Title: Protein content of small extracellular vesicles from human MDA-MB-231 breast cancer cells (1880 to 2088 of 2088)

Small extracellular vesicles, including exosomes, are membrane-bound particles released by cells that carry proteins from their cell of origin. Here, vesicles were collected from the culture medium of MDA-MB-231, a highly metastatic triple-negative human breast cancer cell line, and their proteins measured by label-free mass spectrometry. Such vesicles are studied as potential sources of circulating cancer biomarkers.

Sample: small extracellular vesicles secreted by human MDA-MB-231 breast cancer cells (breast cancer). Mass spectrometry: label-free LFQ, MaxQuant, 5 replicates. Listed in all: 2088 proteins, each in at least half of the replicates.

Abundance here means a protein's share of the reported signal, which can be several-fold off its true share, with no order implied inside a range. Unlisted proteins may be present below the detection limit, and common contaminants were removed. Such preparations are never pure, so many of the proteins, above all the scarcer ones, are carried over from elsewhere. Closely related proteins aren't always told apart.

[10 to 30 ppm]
gene	accession
AAK1	Q2M2I8
ABCF3	Q9NUQ8
ABI2	Q9NYB9
ABRACL	Q9P1F3
ACSL3	O95573
ACTR10	Q9NZ32
ADAM8	P78325
ADGRG1	Q9Y653
AFAP1	Q8N556
AGR2	O95994
ALPP/ALPG	P05187
ANKIB1	Q9P2G1
ANKRD13A	Q8IZ07
APEX1	P27695
ARHGAP12	Q8IWW6
ARMC6	Q6NXE6
ATG7	O95352
ATP11A	P98196
ATP11B	Q9Y2G3
ATP13A3	Q9H7F0
ATP6V1B1	P15313
BCAR3	O75815
BCAT1	P54687
BMPR1A	P36894
C12orf57	Q99622
C1orf21	Q9H246
CAMK1	Q14012
CARMIL1	Q5VZK9
CC2D1A	Q6P1N0
CCDC6	Q16204
CERT1	Q9Y5P4
CIT	O14578
CLASP1	Q7Z460
COMMD10	Q9Y6G5
COMMD3	Q9UBI1
COMMD9	Q9P000
COPS7B	Q9H9Q2
CSNK1A1	P48729
DCAF7	P61962
DDX19B	Q9UMR2
DENND2D	Q9H6A0
DHX29	Q7Z478
DIABLO	Q9NR28
ECH1	Q13011
ECHS1	P30084
EFNB2	P52799
EIF2B2	P49770
EML4	Q9HC35
EPS8	Q12929
EVI2B	P34910
FAM3C	Q92520
FAS	P25445
FBP1	P09467
FBXL20	Q96IG2
FCGRT	P55899
FCHO2	Q0JRZ9
FNBP1L	Q5T0N5
FNTA	P49354
FZD6	O60353
GAS6	Q14393
GGA3	Q9NZ52
GIT1	Q9Y2X7
GIT2	Q14161
GLMN	Q92990
GNL1	P36915
GOLPH3	Q9H4A6
GSK3A	P49840
GYS1	P13807
HBS1L	Q9Y450
HECTD1	Q9ULT8
HMBS	P08397
HYI	Q5T013
IFIT5	Q13325
IGBP1	P78318
IGF2R	P11717
IPO11	Q9UI26
IQSEC2	Q5JU85
KCTD3	Q9Y597
KLC2	Q9H0B6
LARP1	Q6PKG0
LLGL2	Q6P1M3
LMO7	Q8WWI1
LPCAT1	Q8NF37
LRATD2	Q96KN1
LRP1	Q07954
LRRC40	Q9H9A6
LYZ	P61626
MATR3	P43243
MBNL1	Q9NR56
ME1	P48163
METAP2	P50579
MINDY3	Q9H8M7
MITD1	Q8WV92
MPST	P25325
MTMR12	Q9C0I1
MUC5B	Q9HC84
MVD	P53602
NADSYN1	Q6IA69
NAPRT	Q6XQN6
NCAPD2	Q15021
NCAPG	Q9BPX3
NCK1	P16333
NEDD4	P46934
NLN	Q9BYT8
NRBP1	Q9UHY1
NUMA1	Q14980
OCLN	Q16625
OCRL	Q01968
OGA	O60502
OPA1	O60313
OSBPL10	Q9BXB5
OTUD7B	Q6GQQ9
PAWR	Q96IZ0
PHLDA3	Q9Y5J5
PIK3R2	O00459
PIP4K2C	Q8TBX8
PLOD3	O60568
POLR1C	O15160
PPP1R16A	Q96I34
PPP4R1	Q8TF05
PRPSAP1	Q14558
PRPSAP2	O60256
PSME3	P61289
PSMG1	O95456
PTER	Q96BW5
PUF60	Q9UHX1
RAB11FIP1	Q6WKZ4
RAB2B	Q8WUD1
RAB3GAP2	Q9H2M9
RALGAPB	Q86X10
RHBDL2	Q9NX52
RPS6KA1	Q15418
RRAD	P55042
RRAGB/RRAGA	Q5VZM2
SBF1	O95248
SEC23B	Q15437
SEC24B	O95487
SERPINB8	P50452
SERPINE2	P07093
SF3B3	Q15393
SHOC2	Q9UQ13
SLC12A6/SLC12A4	Q9UHW9
SLC35F2	Q8IXU6
SLC5A6	Q9Y289
SMC4	Q9NTJ3
SMPDL3B	Q92485
SMURF1	Q9HCE7
SMURF2	Q9HAU4
SMYD5	Q6GMV2
SPAG1	Q07617
SPRED2	Q7Z698
SSB	P05455
SSR1	P43307
STAT6	P42226
STK4	Q13043
STX8	Q9UNK0
SURF4	O15260
TACC2	B2RWP4
TBC1D9B	Q66K14
TBCE	Q15813
TCIRG1	Q13488
THUMPD3	Q9BV44
TIMM13	Q9Y5L4
TJP1	Q07157
TM9SF2	Q99805
TNFRSF12A	Q9NP84
TNPO2	O14787
TNPO3	Q9Y5L0
TOM1L2	Q6ZVM7
TP53I3	Q53FA7
TRAF7	Q6Q0C0
TRIM28	Q13263
UBA3	Q8TBC4
UBE3C	Q15386
UCHL5	Q9Y5K5
UEVLD	Q8IX04
UFD1	Q92890
ULBP3	Q9BZM4
USP47	Q96K76
VPS25	Q9BRG1
VPS36	Q86VN1
VPS37C	A5D8V6
VPS51	Q9UID3
ZW10	O43264

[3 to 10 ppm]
symbol	protein_id
ADAM15	Q13444
ARAP1	Q96P48
CCDC22	O60826
CD36	P16671
DAGLB	Q8NCG7
DNAJC13	O75165
ELP1	O95163
EPPK1	P58107
FLAD1	Q8NFF5
GFPT2	O94808
LRRC20	Q8TCA0
MTR	Q99707
NCK2	O43639
NUBP2	Q9Y5Y2
PLD2	O14939
POLR2H	P52434
RAB4B	P61018
SEC24A	O95486
SELENBP1	Q13228
SPATS2L	Q9NUQ6
TKFC	Q3LXA3
TOM1	O60784
TRIP12	Q14669
USP6NL	Q92738
VPS53	Q5VIR6